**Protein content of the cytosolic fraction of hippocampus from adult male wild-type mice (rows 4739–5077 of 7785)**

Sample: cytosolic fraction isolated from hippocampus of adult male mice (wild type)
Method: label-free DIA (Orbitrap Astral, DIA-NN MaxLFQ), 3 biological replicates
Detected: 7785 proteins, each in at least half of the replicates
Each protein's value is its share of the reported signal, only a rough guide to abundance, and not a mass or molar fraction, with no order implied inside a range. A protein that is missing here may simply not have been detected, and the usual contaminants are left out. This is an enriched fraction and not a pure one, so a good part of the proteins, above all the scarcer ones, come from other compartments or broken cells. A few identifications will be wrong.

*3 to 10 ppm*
Aasdhppt (L-aminoadipate-semialdehyde dehydrogenase-phosphopantetheinyl transferase) [usual location: cytoplasm and cytosol]
Aatk (Serine/threonine-protein kinase LMTK1) [usual location: membrane and cytoplasm]
Abca5 (Cholesterol transporter ABCA5) [usual location: Golgi and lysosome]
Abhd17c (Alpha/beta hydrolase domain-containing protein 17C) [usual location: recycling endosome membrane and cell projection]
Ablim3 (Actin-binding LIM protein 3) [usual location: cytoplasm]
Acin1 (Apoptotic chromatin condensation inducer in the nucleus) [usual location: nucleus and nucleoplasm]
Adat1 (tRNA-specific adenosine deaminase 1)
Adcy3 (Adenylate cyclase type 3) [usual location: cell membrane and cell projection]
Adcy8 (Adenylate cyclase type 8) [usual location: cell membrane and basolateral cell membrane]
Adpgk (ADP-dependent glucokinase) [usual location: secreted]
Afg3l2 (Mitochondrial inner membrane m-AAA protease component AFG3L2) [usual location: mitochondrion]
Agrn (Agrin) [usual location: synapse and cell membrane]
Aif1l (Allograft inflammatory factor 1-like) [usual location: cytoplasm and cytoskeleton]
Aig1 (Androgen-induced gene 1 protein) [usual location: cell membrane]
Alg5 (Dolichyl-phosphate beta-glucosyltransferase) [usual location: endoplasmic reticulum]
Alkbh6 (Probable RNA/DNA demethylase ALKBH6) [usual location: cytoplasm and nucleus]
Amn1 (Protein AMN1 homolog)
Anapc7 (Anaphase-promoting complex subunit 7) [usual location: cytoplasm and cytoskeleton]
Ankhd1
Ankrd13c (Ankyrin repeat domain-containing protein 13C) [usual location: endoplasmic reticulum]
Ap1ar
Ap4b1 (AP-4 complex subunit beta-1) [usual location: Golgi]
Ap4s1 (AP-4 complex subunit sigma-1) [usual location: Golgi]
Arfgap3 (ADP-ribosylation factor GTPase-activating protein 3) [usual location: cytoplasm and Golgi]
Arhgap25 (Rho GTPase-activating protein 25)
Arhgef10 (Rho guanine nucleotide exchange factor 10)
Arl5a (ADP-ribosylation factor-like protein 5A)
Armc10 (Armadillo repeat-containing protein 10) [usual location: endoplasmic reticulum and mitochondrion]
Arnt2 (Aryl hydrocarbon receptor nuclear translocator 2) [usual location: nucleus]
Arxes1/Arxes2 (Adipocyte-related X-chromosome expressed sequence 1) [usual location: endoplasmic reticulum]
Atp8a2 (Phospholipid-transporting ATPase IB) [usual location: membrane and Golgi]
Atxn3 (Ataxin-3) [usual location: nucleus and lysosome]
Aup1 (Lipid droplet-regulating VLDL assembly factor AUP1) [usual location: endoplasmic reticulum and lipid droplet]
Azi2 (5-azacytidine-induced protein 2) [usual location: cytoplasm]
B4gat1 (Beta-1,4-glucuronyltransferase 1) [usual location: Golgi]
Bace1 (Beta-secretase 1) [usual location: cell membrane and Golgi]
Bag4 (BAG family molecular chaperone regulator 4) [usual location: cytoplasm]
Banf1 (Barrier-to-autointegration factor) [usual location: nucleus and chromosome]
Begain (Brain-enriched guanylate kinase-associated protein) [usual location: cytoplasm and membrane]
Bysl (Bystin) [usual location: cytoplasm and nucleus]
C1ql3 (Complement C1q-like protein 3) [usual location: secreted]
C2cd2 (C2 domain-containing protein 2) [usual location: membrane]
Cald1
Cars2 (Probable cysteine--tRNA ligase, mitochondrial) [usual location: mitochondrion]
Cbfb (Core-binding factor subunit beta) [usual location: nucleus]
Ccdc134 (Coiled-coil domain-containing protein 134) [usual location: endoplasmic reticulum and secreted]
Ccnt2 (Cyclin-T2) [usual location: cytoplasm and perinuclear region]
Cd38 (ADP-ribosyl cyclase/cyclic ADP-ribose hydrolase 1) [usual location: membrane]
Cdadc1 (Cytidine and dCMP deaminase domain-containing protein 1) [usual location: cytoplasm and nucleus]
Cdc5l (Cell division cycle 5-like protein) [usual location: nucleus and cytoplasm]
Cdh10 (Cadherin-10) [usual location: cell membrane]
Cdk5rap3 (CDK5 regulatory subunit-associated protein 3) [usual location: endoplasmic reticulum and cytoplasm]
Cdkn1b (Cyclin-dependent kinase inhibitor 1B) [usual location: nucleus and cytoplasm]
Celsr2 (Cadherin EGF LAG seven-pass G-type receptor 2) [usual location: cell membrane]
Cept1 (Choline/ethanolaminephosphotransferase 1) [usual location: endoplasmic reticulum and nucleus]
Chac2 (Putative glutathione-specific gamma-glutamylcyclotransferase 2) [usual location: cytoplasm and cytosol]
Ciao2b (Cytosolic iron-sulfur assembly component 2B) [usual location: nucleus and cytoplasm]
Clec2l (C-type lectin domain family 2 member L) [usual location: membrane]
Clpb (Mitochondrial disaggregase) [usual location: mitochondrion]
Clpx (ATP-dependent clpX-like chaperone, mitochondrial) [usual location: mitochondrion]
Cnnm1 (Metal transporter CNNM1) [usual location: cell membrane]
Cnot6l (CCR4-NOT transcription complex subunit 6-like) [usual location: cytoplasm and nucleus]
Cntn4 (Contactin-4) [usual location: cell membrane and secreted]
Coq6 (Ubiquinone biosynthesis monooxygenase COQ6, mitochondrial) [usual location: mitochondrion and Golgi]
Coro6 (Coronin-6)
Cpsf3 (Cleavage and polyadenylation specificity factor subunit 3) [usual location: nucleus]
Cpt1a (Carnitine O-palmitoyltransferase 1, liver isoform) [usual location: mitochondrion]
Cr1l (Complement component receptor 1-like protein) [usual location: membrane]
Crb2 (Protein crumbs homolog 2) [usual location: apical cell membrane]
Csmd2
Ctc1 (CST complex subunit CTC1) [usual location: nucleus and chromosome]
Ctnnbl1 (Beta-catenin-like protein 1) [usual location: nucleus]
Ctsc (Dipeptidyl peptidase 1) [usual location: lysosome]
Ctsf (Cathepsin F) [usual location: lysosome]
Cwf19l1 (CWF19-like protein 1)
Cyp51a1 (Lanosterol 14-alpha demethylase) [usual location: endoplasmic reticulum and microsome membrane]
Dact3 (Dapper homolog 3)
Dap3 (Small ribosomal subunit protein mS29) [usual location: mitochondrion]
Dcp1a (mRNA-decapping enzyme 1A) [usual location: cytoplasm and p-body]
Dcun1d3 (DCN1-like protein 3) [usual location: cell membrane and cytoplasm]
Ddx21 (Nucleolar RNA helicase 2) [usual location: nucleus and nucleolus]
Ddx24 (ATP-dependent RNA helicase DDX24) [usual location: cytoplasm and nucleus]
Dennd6a (Protein DENND6A) [usual location: recycling endosome and cytoplasm]
Dhx32 (Putative pre-mRNA-splicing factor ATP-dependent RNA helicase DHX32) [usual location: nucleus and mitochondrion]
Disp2 (Protein dispatched homolog 2) [usual location: membrane]
Dkk3 (Dickkopf-related protein 3) [usual location: secreted]
Dnajb12 (DnaJ homolog subfamily B member 12) [usual location: endoplasmic reticulum and nucleus]
Dock11 (Dedicator of cytokinesis protein 11)
Dohh (Deoxyhypusine hydroxylase)
Dtnb (Dystrobrevin beta) [usual location: cytoplasm and postsynaptic density]
Dync2h1 (Cytoplasmic dynein 2 heavy chain 1) [usual location: cytoplasm and cytoskeleton]
Egfr (Epidermal growth factor receptor) [usual location: cell membrane and endoplasmic reticulum]
Eif1a (Eukaryotic translation initiation factor 1A) [usual location: cytoplasm]
Elac1 (Zinc phosphodiesterase ELAC protein 1) [usual location: cytoplasm and cytosol]
Elfn1 (Protein ELFN1) [usual location: membrane and cell projection]
Elmod2 (ELMO domain-containing protein 2)
Enpp4 (Bis(5'-adenosyl)-triphosphatase enpp4) [usual location: cell membrane]
Epb41 (Protein 4.1) [usual location: nucleus and cytoplasm]
Erap1 (Endoplasmic reticulum aminopeptidase 1) [usual location: endoplasmic reticulum]
Erlin1 (Erlin-1) [usual location: endoplasmic reticulum]
Ermp1 (Endoplasmic reticulum metallopeptidase 1) [usual location: endoplasmic reticulum]
Exosc10 (Exosome complex component 10) [usual location: cytoplasm and nucleus]
Fadd (FAS-associated death domain protein) [usual location: cytoplasm]
Fads2 (Acyl-CoA 6-desaturase) [usual location: endoplasmic reticulum]
Fam133b (Protein FAM133B)
Fbxw11 (F-box/WD repeat-containing protein 11) [usual location: cytoplasm and nucleus]
Fbxw5 (F-box/WD repeat-containing protein 5) [usual location: cytoplasm]
Fgfr3 (Fibroblast growth factor receptor 3) [usual location: cell membrane and cytoplasmic vesicle]
Fhit (Bis(5'-adenosyl)-triphosphatase) [usual location: cytoplasm and nucleus]
Fig4 (Polyphosphoinositide phosphatase) [usual location: endosome membrane]
Fkbpl (FK506-binding protein-like)
Flrt2 (Leucine-rich repeat transmembrane protein FLRT2) [usual location: cell membrane and endoplasmic reticulum]
Fn1 (Fibronectin) [usual location: secreted and extracellular space]
G6pc3 (Glucose-6-phosphatase 3) [usual location: endoplasmic reticulum]
Galns (N-acetylgalactosamine-6-sulfatase) [usual location: lysosome]
Garem2 (GRB2-associated and regulator of MAPK protein 2)
Gca (Grancalcin) [usual location: cytoplasm and cytoplasmic granule membrane]
Gemin2 (Gem-associated protein 2) [usual location: nucleus and gem]
Gemin4
Ggt1 (Glutathione hydrolase 1 proenzyme) [usual location: cell membrane]
Gjc3 (Gap junction gamma-3 protein) [usual location: cell membrane and cell junction]
Gkap1 (G kinase-anchoring protein 1) [usual location: Golgi]
Gls2 (Glutaminase liver isoform, mitochondrial) [usual location: mitochondrion]
Glyctk (Glycerate kinase) [usual location: cytoplasm]
Gm28042 (Phospholipase A2)
Golga7 (Golgin subfamily A member 7) [usual location: Golgi]
Gorasp1 (Golgi reassembly-stacking protein 1) [usual location: Golgi]
Grm1 (Metabotropic glutamate receptor 1) [usual location: cell membrane and postsynaptic cell membrane]
Gstm4 (Glutathione S-transferase Mu 4) [usual location: cytoplasm]
Gstt2 (Glutathione S-transferase theta-2) [usual location: cytoplasm and cytosol]
H13
Heatr3 (HEAT repeat-containing protein 3)
Hexd (Hexosaminidase D) [usual location: cytoplasm and nucleus]
Hnrnph3
Hsdl1 (Inactive hydroxysteroid dehydrogenase-like protein 1) [usual location: mitochondrion]
Ica1l (Islet cell autoantigen 1-like protein)
Iffo1 (Non-homologous end joining factor IFFO1) [usual location: nucleus and nucleoplasm]
Ift122 (Intraflagellar transport protein 122 homolog) [usual location: cell projection and cilium]
Ift81 (Intraflagellar transport protein 81 homolog) [usual location: cell projection and cilium]
Ighg1
Igkv1-117 (Precursor polypeptide (AA -10 to 121) (413 is 1st base in codon))
Iglon5 (IgLON family member 5) [usual location: secreted]
Il1rapl1 (Interleukin-1 receptor accessory protein-like 1) [usual location: cell membrane and cytoplasm]
Ildr2 (Immunoglobulin-like domain-containing receptor 2) [usual location: endoplasmic reticulum and cell junction]
Ilrun (Protein ILRUN) [usual location: cytoplasm and nucleus]
Ipcef1 (Interactor protein for cytohesin exchange factors 1) [usual location: cytoplasm and cell membrane]
Ipo8 (Importin-8) [usual location: cytoplasm and nucleus]
Itgb5 (Integrin beta-5) [usual location: cell membrane]
Kcnab1 (Voltage-gated potassium channel subunit beta-1) [usual location: cytoplasm and membrane]
Kcnip3
Kctd1 (BTB/POZ domain-containing protein KCTD1) [usual location: nucleus]
Kctd10 (BTB/POZ domain-containing adapter for CUL3-mediated RhoA degradation protein 3) [usual location: nucleus]
Kctd17
Kctd3 (BTB/POZ domain-containing protein KCTD3) [usual location: cell membrane]
Klhdc2 (Kelch domain-containing protein 2) [usual location: nucleus]
Klhl20 (Kelch-like protein 20) [usual location: cytoplasm and perinuclear region]
Kpna2 (Importin subunit alpha-1) [usual location: cytoplasm and nucleus]
Krit1 (Krev interaction trapped protein 1) [usual location: cytoplasm and cytoskeleton]
Las1l (Ribosomal biogenesis protein LAS1L) [usual location: nucleus and nucleolus]
Limch1 (LIM and calponin homology domains-containing protein 1) [usual location: cytoplasm and cytoskeleton]
Limk2 (LIM domain kinase 2) [usual location: cytoplasm and cytoskeleton]
Lingo2 (Leucine-rich repeat and immunoglobulin-like domain-containing nogo receptor-interacting protein 2) [usual location: membrane]
Lipa (Lysosomal acid lipase/cholesteryl ester hydrolase) [usual location: lysosome]
Lmf2 (Lipase maturation factor 2) [usual location: endoplasmic reticulum]
Lonp2 (Lon protease homolog 2, peroxisomal) [usual location: peroxisome]
Lonrf2
Lrfn4 (Leucine-rich repeat and fibronectin type-III domain-containing protein 4) [usual location: membrane]
Lrrc14 (Leucine-rich repeat-containing protein 14) [usual location: cytoplasm]
Lurap1 (Leucine rich adaptor protein 1) [usual location: cytoplasm]
Lzts1 (Leucine zipper putative tumor suppressor 1) [usual location: cytoplasm and cell membrane]
Lzts3 (Leucine zipper putative tumor suppressor 3) [usual location: synapse and postsynaptic density]
Magee2
Mal (Myelin and lymphocyte protein) [usual location: membrane and cell membrane]
Man2b1 (Lysosomal alpha-mannosidase) [usual location: lysosome]
Matn4 (Matrilin-4) [usual location: secreted]
Mb21d2 (Nucleotidyltransferase MB21D2)
Mettl1 (tRNA (guanine-N(7)-)-methyltransferase) [usual location: nucleus]
Mix23 (Protein MIX23)
Mmp17 (Matrix metalloproteinase-17) [usual location: cell membrane and secreted]
Mpped2 (Metallophosphoesterase MPPED2)
Mrpl13 (Large ribosomal subunit protein uL13m) [usual location: mitochondrion]
Mrpl39 (Large ribosomal subunit protein mL39) [usual location: mitochondrion]
Mrps2 (Small ribosomal subunit protein uS2m) [usual location: mitochondrion]
Mrps22 (Small ribosomal subunit protein mS22) [usual location: mitochondrion]
Mrps30 (Large ribosomal subunit protein mL65) [usual location: mitochondrion]
Mrto4 (mRNA turnover protein 4 homolog) [usual location: nucleus and nucleolus]
Msh6 (DNA mismatch repair protein Msh6) [usual location: nucleus and chromosome]
Msrb2 (Methionine-R-sulfoxide reductase B2, mitochondrial) [usual location: mitochondrion]
Mta3 (Metastasis-associated protein MTA3) [usual location: nucleus and cytoplasm]
Myd88 (Myeloid differentiation primary response protein MyD88) [usual location: cytoplasm and nucleus]
N4bp1 (NEDD4-binding protein 1) [usual location: cytoplasm and cytosol]
Nab2 (NGFI-A-binding protein 2) [usual location: nucleus]
Nabp2 (SOSS complex subunit B1) [usual location: nucleus]
Natd1 (Protein NATD1)
Ndufaf5 (Arginine-hydroxylase NDUFAF5, mitochondrial) [usual location: mitochondrion]
Ndufaf7 (Protein arginine methyltransferase NDUFAF7, mitochondrial) [usual location: mitochondrion]
Nfib (Nuclear factor 1 B-type) [usual location: nucleus]
Nfyc (Nuclear transcription factor Y subunit gamma) [usual location: nucleus]
Nherf2 (Na(+)/H(+) exchange regulatory cofactor NHE-RF2) [usual location: endomembrane system and nucleus]
Nipal3 (NIPA-like protein 3) [usual location: membrane]
Nup133 (Nuclear pore complex protein Nup133) [usual location: nucleus and nuclear pore complex]
Nup188 (Nucleoporin NUP188) [usual location: nucleus and nuclear pore complex]
Nup205
Nup214 (Nuclear pore complex protein Nup214) [usual location: nucleus and nuclear pore complex]
Ogfrl1 (Opioid growth factor receptor-like protein 1)
Orai2 (Protein orai-2) [usual location: cell membrane]
Osbpl11 (Oxysterol-binding protein-related protein 11) [usual location: late endosome membrane and Golgi]
Ovca2 (Esterase OVCA2)
Oxsm (3-oxoacyl-[acyl-carrier-protein] synthase, mitochondrial) [usual location: mitochondrion]
Paf1 (RNA polymerase II-associated factor 1 homolog) [usual location: nucleus]
Panx1 (Pannexin-1) [usual location: cell membrane and endoplasmic reticulum]
Parn (Poly(A)-specific ribonuclease PARN) [usual location: nucleus and cytoplasm]
Pcdh7
Pcdhac2
Pcdhga11
Pex7 (Peroxisomal targeting signal 2 receptor) [usual location: cytoplasm and cytosol]
Pgghg (Protein-glucosylgalactosylhydroxylysine glucosidase)
Pggt1b (Geranylgeranyl transferase type-1 subunit beta)
Phospho2 (Pyridoxal phosphate phosphatase PHOSPHO2)
Pik3ca (Phosphatidylinositol 4,5-bisphosphate 3-kinase catalytic subunit alpha isoform)
Pitpnm3 (Membrane-associated phosphatidylinositol transfer protein 3) [usual location: endomembrane system]
Plcd4 (1-phosphatidylinositol 4,5-bisphosphate phosphodiesterase delta-4) [usual location: membrane and nucleus]
Pld2 (Phospholipase D2) [usual location: cell membrane]
Plekha1 (Pleckstrin homology domain-containing family A member 1) [usual location: cytoplasm and cell membrane]
Plekha2 (Pleckstrin homology domain-containing family A member 2) [usual location: cytoplasm and cell membrane]
Plin4 (Perilipin-4) [usual location: cell membrane and cytoplasm]
Pno1 (RNA-binding protein PNO1) [usual location: nucleus and nucleolus]
Pnpla6 (Patatin-like phospholipase domain-containing protein 6) [usual location: endoplasmic reticulum]
Polr1c (DNA-directed RNA polymerases I and III subunit RPAC1) [usual location: nucleus and cytoplasm]
Polr2m (DNA-directed RNA polymerase II subunit GRINL1A) [usual location: nucleus]
Polr3b (DNA-directed RNA polymerase III subunit RPC2) [usual location: nucleus and cytoplasm]
Polr3h (DNA-directed RNA polymerase III subunit RPC8) [usual location: nucleus]
Ppil3 (Peptidyl-prolyl cis-trans isomerase-like 3)
Ppox (Protoporphyrinogen oxidase) [usual location: mitochondrion]
Prex2 (Phosphatidylinositol 3,4,5-trisphosphate-dependent Rac exchanger 2 protein)
Psen1 (Presenilin-1) [usual location: endoplasmic reticulum and Golgi]
Psmb8 (Proteasome subunit beta type-8) [usual location: cytoplasm and nucleus]
Psme4 (Proteasome activator complex subunit 4) [usual location: cytoplasm and cytosol]
Ptbp3 (Polypyrimidine tract-binding protein 3)
Ptcd3 (Small ribosomal subunit protein mS39) [usual location: mitochondrion]
Ptges2 (Prostaglandin E synthase 2) [usual location: Golgi and nucleus]
Ptprr (Receptor-type tyrosine-protein phosphatase R) [usual location: cell membrane and cytoplasm]
Pus7 (Pseudouridylate synthase 7 homolog) [usual location: nucleus]
Pym1 (Partner of Y14 and mago) [usual location: cytoplasm and nucleus]
R3hcc1 (R3H and coiled-coil domain-containing protein 1)
Rab27a (Ras-related protein Rab-27A) [usual location: membrane and melanosome]
Rars2 (Probable arginine--tRNA ligase, mitochondrial) [usual location: mitochondrion]
Rasa2 (Ras GTPase-activating protein 2) [usual location: cell membrane]
Rbm22 (Pre-mRNA-splicing factor RBM22) [usual location: nucleus and cytoplasm]
Rbm42 (RNA-binding protein 42) [usual location: nucleus and cytoplasm]
Rc3h2 (Roquin-2) [usual location: cytoplasm and p-body]
Rcn1 (Reticulocalbin-1) [usual location: endoplasmic reticulum]
Rhoc (Rho-related GTP-binding protein RhoC) [usual location: cell membrane and cleavage furrow]
Rint1 (RAD50-interacting protein 1) [usual location: cytoplasm and endoplasmic reticulum]
Rlig1 (RNA ligase 1)
Rmdn1 (Regulator of microtubule dynamics protein 1) [usual location: cytoplasm and cytoskeleton]
Rnf121 (E3 ubiquitin ligase Rnf121) [usual location: endoplasmic reticulum]
Rpap1 (RNA polymerase II-associated protein 1) [usual location: nucleus]
Samd4b (Protein Smaug homolog 2) [usual location: cytoplasm and nucleus]
Scg2 (Secretogranin-2) [usual location: secreted]
Scyl3 (Protein-associating with the carboxyl-terminal domain of ezrin) [usual location: cytoplasm and Golgi]
Sdc4 (Syndecan-4) [usual location: membrane and secreted]
Sec11a (Signal peptidase complex catalytic subunit SEC11A) [usual location: endoplasmic reticulum]
Serpinb8 (Serpin B8) [usual location: cytoplasm]
Serpinf2 (Alpha-2-antiplasmin) [usual location: secreted]
Sesn3 (Sestrin-3) [usual location: cytoplasm]
Sez6 (Seizure protein 6) [usual location: cell membrane and cell projection]
Sgpl1 (Sphingosine-1-phosphate lyase 1) [usual location: endoplasmic reticulum]
Sgsm3 (Small G protein signaling modulator 3) [usual location: cytoplasm]
Sh3rf3 (E3 ubiquitin-protein ligase SH3RF3)
Sharpin (Sharpin) [usual location: cytoplasm and cytosol]
Shd (SH2 domain-containing adapter protein D)
Shisa4 (Protein shisa-4) [usual location: membrane]
Slc20a2 (Sodium-dependent phosphate transporter 2) [usual location: cell membrane and apical cell membrane]
Slc25a46 (Mitochondrial outer membrane protein SLC25A46) [usual location: mitochondrion]
Slc35g2 (Solute carrier family 35 member G2) [usual location: cell membrane and cytoplasmic vesicle]
Slc39a6 (Zinc transporter ZIP6) [usual location: cell membrane and cell projection]
Slc6a6 (Sodium- and chloride-dependent taurine transporter) [usual location: cell membrane]
Slc7a11 (Cystine/glutamate transporter) [usual location: cell membrane and cell projection]
Slit1 (Slit homolog 1 protein) [usual location: secreted]
Slitrk1 (SLIT and NTRK-like protein 1) [usual location: membrane and secreted]
Smarca5 (SWI/SNF-related matrix-associated actin-dependent regulator of chromatin subfamily A member 5) [usual location: nucleus and chromosome]
Smarcd1 (SWI/SNF-related matrix-associated actin-dependent regulator of chromatin subfamily D member 1) [usual location: nucleus]
Smc3 (Structural maintenance of chromosomes protein 3) [usual location: nucleus and chromosome]
Snrnp40 (U5 small nuclear ribonucleoprotein 40 kDa protein) [usual location: nucleus]
Snx13 (Sorting nexin-13) [usual location: early endosome membrane]
Sod3 (Extracellular superoxide dismutase [Cu-Zn]) [usual location: secreted and extracellular space]
Sowaha (Ankyrin repeat domain-containing protein SOWAHA)
Spag7 (Sperm-associated antigen 7) [usual location: nucleus]
Spin1 (Spindlin-1) [usual location: nucleus and cytoplasm]
Ssh3 (Protein phosphatase Slingshot homolog 3) [usual location: cytoplasm and cytoskeleton]
Stambpl1 (AMSH-like protease)
Stard5 (StAR-related lipid transfer protein 5)
Stard7 (StAR-related lipid transfer protein 7, mitochondrial) [usual location: mitochondrion]
Stat6 (Signal transducer and transcription activator 6) [usual location: cytoplasm and nucleus]
Stx18 (Syntaxin-18) [usual location: endoplasmic reticulum and Golgi]
Sult1c2 (Sulfotransferase 1C2) [usual location: cytoplasm and lysosome]
Swi5 (DNA repair protein SWI5 homolog) [usual location: nucleus]
Sympk (Symplekin) [usual location: cytoplasm and cytoskeleton]
Tbc1d1 (TBC1 domain family member 1) [usual location: nucleus]
Tbc1d4 (TBC1 domain family member 4) [usual location: cytoplasm]
Tcaf1 (TRPM8 channel-associated factor 1) [usual location: cell membrane]
Tdrkh (Tudor and KH domain-containing protein) [usual location: cytoplasm and mitochondrion]
Telo2 (Telomere length regulation protein TEL2 homolog) [usual location: cytoplasm and membrane]
Tenm2 (Teneurin-2) [usual location: cell membrane and presynaptic cell membrane]
Tex2 (Testis-expressed protein 2) [usual location: endoplasmic reticulum and nucleus]
Tfam (Transcription factor A, mitochondrial) [usual location: mitochondrion and nucleus]
Thg1l (Probable tRNA(His) guanylyltransferase) [usual location: cytoplasm and mitochondrion]
Tm9sf4 (Transmembrane 9 superfamily member 4) [usual location: membrane and Golgi]
Tmcc1 (Transmembrane and coiled-coil domains protein 1) [usual location: endoplasmic reticulum]
Tmem19 (Transmembrane protein 19) [usual location: membrane]
Tmem59l (Transmembrane protein 59-like) [usual location: Golgi]
Tmem63c (Osmosensitive cation channel TMEM63C) [usual location: endoplasmic reticulum and cell membrane]
Tmem9 (Proton-transporting V-type ATPase complex assembly regulator TMEM9) [usual location: lysosome and late endosome membrane]
Tom1l1 (TOM1-like protein 1) [usual location: Golgi and endosome membrane]
Trak2
Trim33 (E3 ubiquitin-protein ligase TRIM33) [usual location: nucleus]
Trmt1l (tRNA (guanine(27)-N(2))-dimethyltransferase) [usual location: nucleus and nucleolus]
Trmt5 (tRNA (guanine(37)-N(1))-methyltransferase) [usual location: mitochondrion and nucleus]
Ttc39b (Tetratricopeptide repeat protein 39B)
Tubgcp4 (Gamma-tubulin complex component 4) [usual location: cytoplasm and cytoskeleton]
Txnl4a (Thioredoxin-like protein 4A) [usual location: nucleus]
Txnl4b (Thioredoxin-like protein 4B) [usual location: nucleus]
Ugt8 (2-hydroxyacylsphingosine 1-beta-galactosyltransferase) [usual location: membrane and endoplasmic reticulum]
Uqcr11 (Cytochrome b-c1 complex subunit 10) [usual location: mitochondrion]
Urgcp (Up-regulator of cell proliferation) [usual location: cytoplasm and nucleus]
Usp12 (Ubiquitin carboxyl-terminal hydrolase 12) [usual location: nucleus and cytoplasm]
Usp38 (Ubiquitin carboxyl-terminal hydrolase 38) [usual location: cytoplasm and nucleus]
Vldlr (Very low-density lipoprotein receptor) [usual location: membrane and clathrin-coated pit]
Vps9d1 (VPS9 domain-containing protein 1)
Wdr4 (tRNA (guanine-N(7)-)-methyltransferase non-catalytic subunit WDR4) [usual location: nucleus and chromosome]
Wdr73 (Integrator complex assembly factor WDR73) [usual location: cytoplasm and cytoskeleton]
Wwp1 (NEDD4-like E3 ubiquitin-protein ligase WWP1) [usual location: cytoplasm and cell membrane]
Zfyve27 (Protrudin) [usual location: recycling endosome membrane and endoplasmic reticulum]
Zgpat (Zinc finger CCCH-type with G patch domain-containing protein) [usual location: nucleus]
Zmat4 (Zinc finger matrin-type protein 4) [usual location: nucleus]
Znf365 (Protein ZNF365) [usual location: cytoplasm and cytoskeleton]
Znf672 (Zinc finger protein 672) [usual location: nucleus]
Zw10 (Centromere/kinetochore protein zw10 homolog) [usual location: cytoplasm and endoplasmic reticulum]